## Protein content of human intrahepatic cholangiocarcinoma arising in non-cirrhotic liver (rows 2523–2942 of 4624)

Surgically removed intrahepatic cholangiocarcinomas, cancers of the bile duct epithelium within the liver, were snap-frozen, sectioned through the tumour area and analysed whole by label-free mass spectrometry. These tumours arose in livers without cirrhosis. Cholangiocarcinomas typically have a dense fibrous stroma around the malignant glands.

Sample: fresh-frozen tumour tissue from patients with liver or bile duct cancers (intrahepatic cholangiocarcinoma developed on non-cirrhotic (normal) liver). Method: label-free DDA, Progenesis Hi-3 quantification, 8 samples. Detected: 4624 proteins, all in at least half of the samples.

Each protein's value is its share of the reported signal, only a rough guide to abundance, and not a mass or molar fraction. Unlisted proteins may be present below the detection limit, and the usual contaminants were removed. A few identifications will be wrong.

| Rank | Gene | Amount (ppm) |
| --- | --- | --- |
| 2523 | DNAJC9 | 24 |
| 2524 | COPG2 | 24 |
| 2525 | CTBP1 | 24 |
| 2526 | COQ8A | 24 |
| 2527 | LTBP2 | 24 |
| 2528 | LIN7C | 24 |
| 2529 | TJP2 | 24 |
| 2530 | TRPM4 | 24 |
| 2531 | NAAA | 24 |
| 2532 | KDELR3 | 24 |
| 2533 | EIF1 | 24 |
| 2534 | STXBP2 | 24 |
| 2535 | UBTF | 23 |
| 2536 | COG8 | 23 |
| 2537 | AHSG | 23 |
| 2538 | TAMM41 | 23 |
| 2539 | PRPS2 | 23 |
| 2540 | GAL3ST1 | 23 |
| 2541 | DSC2 | 23 |
| 2542 | LAMC3 | 23 |
| 2543 | HS1BP3 | 23 |
| 2544 | BAIAP2L1 | 23 |
| 2545 | OXSR1 | 23 |
| 2546 | SNX6 | 23 |
| 2547 | TNFAIP2 | 23 |
| 2548 | HIP1R | 23 |
| 2549 | L2HGDH | 23 |
| 2550 | MRPL17 | 23 |
| 2551 | DNAJB12 | 23 |
| 2552 | VASN | 23 |
| 2553 | C19orf25 | 23 |
| 2554 | LIPA | 23 |
| 2555 | SON | 23 |
| 2556 | SPRYD4 | 23 |
| 2557 | RPRD1B | 23 |
| 2558 | CCAR1 | 23 |
| 2559 | TBC1D15 | 23 |
| 2560 | RAD23A | 23 |
| 2561 | FUT8 | 23 |
| 2562 | TACC3 | 23 |
| 2563 | COCH | 23 |
| 2564 | PLXDC2 | 23 |
| 2565 | CUL4B | 23 |
| 2566 | MGLL | 23 |
| 2567 | ANTXR2 | 23 |
| 2568 | VAC14 | 23 |
| 2569 | BET1L | 23 |
| 2570 | YIPF5 | 23 |
| 2571 | FUNDC1 | 23 |
| 2572 | STX10 | 23 |
| 2573 | ELMO1 | 23 |
| 2574 | TPP2 | 23 |
| 2575 | NDUFAF3 | 23 |
| 2576 | NUP85 | 23 |
| 2577 | LSM3 | 23 |
| 2578 | HCK | 23 |
| 2579 | PIK3AP1 | 23 |
| 2580 | PRKAB1 | 23 |
| 2581 | EIPR1 | 23 |
| 2582 | MRPL20 | 23 |
| 2583 | ECSIT | 23 |
| 2584 | MGAM2 | 23 |
| 2585 | AAAS | 22 |
| 2586 | USP7 | 22 |
| 2587 | MRPL43 | 22 |
| 2588 | PALS2 | 22 |
| 2589 | VTCN1 | 22 |
| 2590 | U2AF1 | 22 |
| 2591 | PDZK1 | 22 |
| 2592 | DHX30 | 22 |
| 2593 | SPG21 | 22 |
| 2594 | DPAGT1 | 22 |
| 2595 | IK | 22 |
| 2596 | CYB561D2 | 22 |
| 2597 | SCARB1 | 22 |
| 2598 | BST1 | 22 |
| 2599 | DNM1L | 22 |
| 2600 | SUPT5H | 22 |
| 2601 | RFTN1 | 22 |
| 2602 | CYP4F12 | 22 |
| 2603 | TOR4A | 22 |
| 2604 | F5 | 22 |
| 2605 | FBXO2 | 22 |
| 2606 | WDR11 | 22 |
| 2607 | RPA3 | 22 |
| 2608 | CUX1 | 22 |
| 2609 | NAALADL2 | 22 |
| 2610 | CPPED1 | 22 |
| 2611 | RMDN1 | 22 |
| 2612 | SLC1A4 | 22 |
| 2613 | WASHC2C | 22 |
| 2614 | PTBP3 | 22 |
| 2615 | MECP2 | 22 |
| 2616 | POMGNT2 | 22 |
| 2617 | ABCD1 | 22 |
| 2618 | HS2ST1 | 22 |
| 2619 | TMEM223 | 22 |
| 2620 | VPS29 | 22 |
| 2621 | PRKCB | 22 |
| 2622 | OGFOD3 | 22 |
| 2623 | SLC30A5 | 22 |
| 2624 | ANXA8 | 22 |
| 2625 | NIBAN1 | 22 |
| 2626 | PSEN1 | 22 |
| 2627 | MZB1 | 21 |
| 2628 | NAXD | 21 |
| 2629 | LDAH | 21 |
| 2630 | ASL | 21 |
| 2631 | WDR3 | 21 |
| 2632 | SLC35B3 | 21 |
| 2633 | CFI | 21 |
| 2634 | PSMA1 | 21 |
| 2635 | GALC | 21 |
| 2636 | FTSJ3 | 21 |
| 2637 | ICAM2 | 21 |
| 2638 | DAGLB | 21 |
| 2639 | OLA1 | 21 |
| 2640 | SERPINB1 | 21 |
| 2641 | PPP2R2A | 21 |
| 2642 | HSPA4L | 21 |
| 2643 | RNPEP | 21 |
| 2644 | FLRT3 | 21 |
| 2645 | VCAM1 | 21 |
| 2646 | TPBG | 21 |
| 2647 | PIEZO1 | 21 |
| 2648 | TOP2B | 21 |
| 2649 | ALDH9A1 | 21 |
| 2650 | DPY19L1 | 21 |
| 2651 | SCGN | 21 |
| 2652 | FMNL3 | 21 |
| 2653 | RBP1 | 21 |
| 2654 | WASHC5 | 21 |
| 2655 | POFUT1 | 20 |
| 2656 | DUSP3 | 20 |
| 2657 | TNPO3 | 20 |
| 2658 | MX1 | 20 |
| 2659 | G3BP2 | 20 |
| 2660 | CTSA | 20 |
| 2661 | TRIM72 | 20 |
| 2662 | PRCP | 20 |
| 2663 | TAPT1 | 20 |
| 2664 | ABCB11 | 20 |
| 2665 | VPS28 | 20 |
| 2666 | ATP2B2 | 20 |
| 2667 | DRG1 | 20 |
| 2668 | FCGR1A | 20 |
| 2669 | EDIL3 | 20 |
| 2670 | HEBP1 | 20 |
| 2671 | NT5C3A | 20 |
| 2672 | TMEM109 | 20 |
| 2673 | CAVIN2 | 20 |
| 2674 | MRPS7 | 20 |
| 2675 | PAMR1 | 20 |
| 2676 | RBM12B | 20 |
| 2677 | SEC24D | 20 |
| 2678 | MRPS15 | 20 |
| 2679 | CSNK1A1 | 20 |
| 2680 | COG5 | 20 |
| 2681 | GSDMD | 20 |
| 2682 | NUP43 | 20 |
| 2683 | SPRYD7 | 20 |
| 2684 | DCPS | 20 |
| 2685 | HARS1 | 20 |
| 2686 | NDUFAF6 | 20 |
| 2687 | FAM20B | 20 |
| 2688 | SERPINB6 | 20 |
| 2689 | DNAJC16 | 20 |
| 2690 | HAX1 | 20 |
| 2691 | PUM3 | 20 |
| 2692 | ZDHHC13 | 20 |
| 2693 | HEBP2 | 20 |
| 2694 | BNIP1 | 20 |
| 2695 | ANP32E | 20 |
| 2696 | DCAKD | 20 |
| 2697 | ELMO2 | 20 |
| 2698 | TGFB1I1 | 20 |
| 2699 | UXS1 | 20 |
| 2700 | TRAPPC11 | 20 |
| 2701 | DERA | 19 |
| 2702 | LIG3 | 19 |
| 2703 | EPHB4 | 19 |
| 2704 | QSOX2 | 19 |
| 2705 | P2RX4 | 19 |
| 2706 | HPRT1 | 19 |
| 2707 | CHCHD4 | 19 |
| 2708 | ANTXR1 | 19 |
| 2709 | SDR39U1 | 19 |
| 2710 | KCT2 | 19 |
| 2711 | MCEE | 19 |
| 2712 | INPP5K | 19 |
| 2713 | BZW2 | 19 |
| 2714 | SAFB2 | 19 |
| 2715 | GHDC | 19 |
| 2716 | EPS8 | 19 |
| 2717 | PIGO | 19 |
| 2718 | CLPX | 19 |
| 2719 | ANGPTL2 | 19 |
| 2720 | SART1 | 19 |
| 2721 | PIP4K2A | 19 |
| 2722 | TFCP2 | 19 |
| 2723 | GALNT7 | 19 |
| 2724 | DYNC1LI1 | 19 |
| 2725 | SMARCD2 | 19 |
| 2726 | CALHM5 | 19 |
| 2727 | AK4 | 19 |
| 2728 | RPL32 | 19 |
| 2729 | HSDL1 | 19 |
| 2730 | LDLR | 19 |
| 2731 | PRP4K | 19 |
| 2732 | WBP2 | 19 |
| 2733 | FARS2 | 19 |
| 2734 | LRRFIP1 | 19 |
| 2735 | BCKDK | 19 |
| 2736 | MRPS35 | 19 |
| 2737 | SPPL2A | 19 |
| 2738 | CD2BP2 | 19 |
| 2739 | ATL1 | 19 |
| 2740 | ECPAS | 19 |
| 2741 | PALM3 | 18 |
| 2742 | ATRN | 18 |
| 2743 | PEX11B | 18 |
| 2744 | SCFD2 | 18 |
| 2745 | NXF1 | 18 |
| 2746 | TMEM168 | 18 |
| 2747 | BTN3A1 | 18 |
| 2748 | POLR2C | 18 |
| 2749 | MRPL16 | 18 |
| 2750 | MICALL2 | 18 |
| 2751 | PTPRA | 18 |
| 2752 | PLEKHO2 | 18 |
| 2753 | USP9X | 18 |
| 2754 | HINT2 | 18 |
| 2755 | RBM4 | 18 |
| 2756 | COMMD9 | 18 |
| 2757 | TCEA1 | 18 |
| 2758 | NIT2 | 18 |
| 2759 | NQO1 | 18 |
| 2760 | PDS5A | 18 |
| 2761 | CLMN | 18 |
| 2762 | ZW10 | 18 |
| 2763 | SLMAP | 18 |
| 2764 | PTX3 | 18 |
| 2765 | LRRC8C | 18 |
| 2766 | CD109 | 18 |
| 2767 | AIF1 | 18 |
| 2768 | CSPG4 | 18 |
| 2769 | NLRX1 | 18 |
| 2770 | SEPTIN10 | 18 |
| 2771 | MRPS17 | 18 |
| 2772 | PARVB | 18 |
| 2773 | TBCA | 18 |
| 2774 | BAD | 18 |
| 2775 | CRYBG1 | 18 |
| 2776 | PDLIM4 | 18 |
| 2777 | ALPL | 18 |
| 2778 | CD36 | 18 |
| 2779 | RHBDF1 | 18 |
| 2780 | HDHD3 | 18 |
| 2781 | DHTKD1 | 18 |
| 2782 | FMNL1 | 18 |
| 2783 | COPS4 | 18 |
| 2784 | EHD3 | 18 |
| 2785 | STK39 | 17 |
| 2786 | VPS25 | 17 |
| 2787 | UBXN6 | 17 |
| 2788 | RDH10 | 17 |
| 2789 | PPOX | 17 |
| 2790 | MRPS30 | 17 |
| 2791 | B2M | 17 |
| 2792 | MEAK7 | 17 |
| 2793 | TOMM40L | 17 |
| 2794 | VPS16 | 17 |
| 2795 | TMEM106B | 17 |
| 2796 | RABL3 | 17 |
| 2797 | SCO2 | 17 |
| 2798 | ORMDL3 | 17 |
| 2799 | HMCN1 | 17 |
| 2800 | TPPP3 | 17 |
| 2801 | SLC67A1 | 17 |
| 2802 | PLD1 | 17 |
| 2803 | MRPL10 | 17 |
| 2804 | POLDIP2 | 17 |
| 2805 | SEPTIN8 | 17 |
| 2806 | NAGLU | 17 |
| 2807 | STXBP1 | 17 |
| 2808 | AGL | 17 |
| 2809 | SLC35A2 | 17 |
| 2810 | NFU1 | 17 |
| 2811 | SPG7 | 17 |
| 2812 | TIAL1 | 17 |
| 2813 | PSMD4 | 17 |
| 2814 | KLC4 | 17 |
| 2815 | EIF4G2 | 17 |
| 2816 | DDX42 | 17 |
| 2817 | CRAT | 17 |
| 2818 | GNPTG | 17 |
| 2819 | CHLSN | 17 |
| 2820 | VPS18 | 17 |
| 2821 | SYNPO2 | 17 |
| 2822 | YARS2 | 17 |
| 2823 | FXR2 | 17 |
| 2824 | MAPRE2 | 17 |
| 2825 | PCDH1 | 17 |
| 2826 | BLOC1S2 | 17 |
| 2827 | EPN1 | 17 |
| 2828 | POF1B | 17 |
| 2829 | GSTM3 | 17 |
| 2830 | MTREX | 17 |
| 2831 | DCDC2 | 17 |
| 2832 | GDA | 16 |
| 2833 | VPS4A | 16 |
| 2834 | GPAT4 | 16 |
| 2835 | IGF2BP2 | 16 |
| 2836 | TBC1D9B | 16 |
| 2837 | WLS | 16 |
| 2838 | STX18 | 16 |
| 2839 | UTP3 | 16 |
| 2840 | RAB22A | 16 |
| 2841 | VPS13C | 16 |
| 2842 | ARFGEF2 | 16 |
| 2843 | NDUFA1 | 16 |
| 2844 | PXMP2 | 16 |
| 2845 | ERAP2 | 16 |
| 2846 | ZC3HAV1 | 16 |
| 2847 | XRN2 | 16 |
| 2848 | PARL | 16 |
| 2849 | ACSM2A | 16 |
| 2850 | AHNAK2 | 16 |
| 2851 | THOC2 | 16 |
| 2852 | C1GALT1 | 16 |
| 2853 | UNC45A | 16 |
| 2854 | CPA1 | 16 |
| 2855 | INTS3 | 16 |
| 2856 | PAFAH1B3 | 16 |
| 2857 | CDCP1 | 16 |
| 2858 | CRK | 16 |
| 2859 | SCD5 | 16 |
| 2860 | GRPEL1 | 16 |
| 2861 | TWF2 | 16 |
| 2862 | CCDC6 | 16 |
| 2863 | EPB41L1 | 16 |
| 2864 | NDC1 | 16 |
| 2865 | LRRC1 | 16 |
| 2866 | ACTL6A | 16 |
| 2867 | RAP2C | 16 |
| 2868 | MRPL21 | 16 |
| 2869 | COPS3 | 16 |
| 2870 | RBPMS | 16 |
| 2871 | ATP2B1 | 16 |
| 2872 | ITGB6 | 16 |
| 2873 | PPP1R7 | 16 |
| 2874 | EXOC2 | 16 |
| 2875 | COQ7 | 16 |
| 2876 | PROS1 | 16 |
| 2877 | SERPINE2 | 16 |
| 2878 | TIMM21 | 16 |
| 2879 | NUP88 | 16 |
| 2880 | WDR18 | 16 |
| 2881 | PLXNC1 | 16 |
| 2882 | OAT | 16 |
| 2883 | PTPA | 16 |
| 2884 | RFC4 | 16 |
| 2885 | CHMP3 | 16 |
| 2886 | VPS13A | 16 |
| 2887 | UBA6 | 16 |
| 2888 | TTLL12 | 16 |
| 2889 | DMBT1 | 16 |
| 2890 | MANF | 16 |
| 2891 | IDI1 | 16 |
| 2892 | LARP1 | 15 |
| 2893 | SIL1 | 15 |
| 2894 | MOV10 | 15 |
| 2895 | KIAA0319L | 15 |
| 2896 | PMPCB | 15 |
| 2897 | PSME4 | 15 |
| 2898 | KIF2A | 15 |
| 2899 | EIF5B | 15 |
| 2900 | SEL1L3 | 15 |
| 2901 | KDM1A | 15 |
| 2902 | EVI2B | 15 |
| 2903 | STRN4 | 15 |
| 2904 | TMEM30B | 15 |
| 2905 | HSD17B8 | 15 |
| 2906 | PNP | 15 |
| 2907 | GYS2 | 15 |
| 2908 | GPRC5B | 15 |
| 2909 | RBM42 | 15 |
| 2910 | ADAM17 | 15 |
| 2911 | MOSPD2 | 15 |
| 2912 | MPZL1 | 15 |
| 2913 | PNN | 15 |
| 2914 | DNAJB2 | 15 |
| 2915 | ATP13A3 | 15 |
| 2916 | PTPN2 | 15 |
| 2917 | CLPB | 15 |
| 2918 | MYEF2 | 15 |
| 2919 | CYP4F2 | 15 |
| 2920 | STAG1 | 15 |
| 2921 | DPEP1 | 15 |
| 2922 | EMG1 | 15 |
| 2923 | TRABD | 15 |
| 2924 | EDF1 | 15 |
| 2925 | PAH | 15 |
| 2926 | KIAA1217 | 15 |
| 2927 | HPD | 15 |
| 2928 | COMP | 15 |
| 2929 | EMP3 | 15 |
| 2930 | SGCE | 15 |
| 2931 | HTATSF1 | 15 |
| 2932 | NFKB1 | 15 |
| 2933 | COPS8 | 15 |
| 2934 | SEC16A | 15 |
| 2935 | CPSF2 | 15 |
| 2936 | FAM8A1 | 15 |
| 2937 | PIPOX | 15 |
| 2938 | ADH1A | 15 |
| 2939 | PLEKHA6 | 15 |
| 2940 | CRYL1 | 15 |
| 2941 | INTS2 | 15 |
| 2942 | LGALS8 | 15 |